Title: Otub2 (ubiquitinyl hydrolase 1), Rattus norvegicus [A0A8I6G7I8]

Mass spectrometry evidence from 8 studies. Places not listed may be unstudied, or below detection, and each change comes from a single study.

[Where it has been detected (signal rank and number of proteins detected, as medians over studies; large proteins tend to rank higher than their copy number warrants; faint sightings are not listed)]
spermatids: #360 of 4200 (1 study)
spermatocytes: #720 of 4300 (1 study)
cultured neuronal cells: #1600 of 6300 (1 study)
INS-1E cells: #2200 of 10000 (1 study)
testis: #1800 of 4400 (2 studies, 1500 to 2100)
Sertoli cells: #2200 of 4400 (1 study)
PC12 cells: #2400 of 3900 (1 study)
frontal cortex: #4400 of 6700 (1 study)

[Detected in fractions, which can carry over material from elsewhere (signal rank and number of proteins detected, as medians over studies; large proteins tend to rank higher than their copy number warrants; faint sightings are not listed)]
INS-1E cells, cytoplasm: #1100 of 6800 (1 study)

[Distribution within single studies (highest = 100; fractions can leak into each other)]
testis 100, lung 20
fractions of INS-1E cells: cytoplasm 100, whole 32

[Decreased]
3D spheroid culture vs 2D monolayer culture, in primary cells from DMBA-induced mammary tumours of female Wistar rats, expanded in culture: 2.4× (n=5)

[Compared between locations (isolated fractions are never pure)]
cytoplasm vs total lysate, in Rattus norvegicus INS-1E cells: 2× higher (n=3)
membrane fraction vs total lysate, in Rattus norvegicus INS-1E cells: quantified only in total (n=3)
nucleus vs total lysate, in Rattus norvegicus INS-1E cells: quantified only in total (n=3)
testis vs kidney, in Rattus norvegicus: quantified only in testis (n=4)